== Drosophila melanogaster mRpS22 – GH07821p ==

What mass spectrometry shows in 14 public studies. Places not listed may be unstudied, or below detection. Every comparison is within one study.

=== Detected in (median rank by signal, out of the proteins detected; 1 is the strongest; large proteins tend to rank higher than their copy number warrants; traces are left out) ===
- flight muscle	no. 340 of 2200 (1 study)
- embryo	no. 800 of 1600 (1 study)
- S2R+ cells	no. 1400 of 4200 (1 study)
- prepupa	no. 2000 of 6900 (1 study)
- larva	no. 1800 of 5100 (2 studies, 1800 to 1900)
- whole body	no. 2000 of 4900 (2 studies, 840 to 3100)
- testis	no. 2500 of 5700 (1 study)
- head	no. 3000 of 5300 (3 studies, 2200 to 3400)

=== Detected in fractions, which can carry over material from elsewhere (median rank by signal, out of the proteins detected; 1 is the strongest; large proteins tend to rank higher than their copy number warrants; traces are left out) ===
- L2-4 cells, final pellet	no. 620 of 3300 (1 study)
- L2-4 cells, membranes	no. 720 of 3900 (1 study)

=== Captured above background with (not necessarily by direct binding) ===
- Hrp48-GFP pull-down vs GFP alone — anti-GFP pull-downs from ovaries of transgenic Drosophila melanogaster flies — quantified only in Hrp48 (n=3)
- Vasa-GFP pull-down vs GFP alone — anti-GFP pull-downs from ovaries of transgenic Drosophila melanogaster flies — quantified only in Vasa (n=3)
- UV crosslinked vs non-crosslinked — oligo-dT polyA+ RNA pull-downs from Drosophila S2 cells — quantified only in UV (n=3)

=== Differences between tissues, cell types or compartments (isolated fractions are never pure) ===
- jump muscle vs flight muscle — Drosophila melanogaster — 4.1-fold lower (n=2)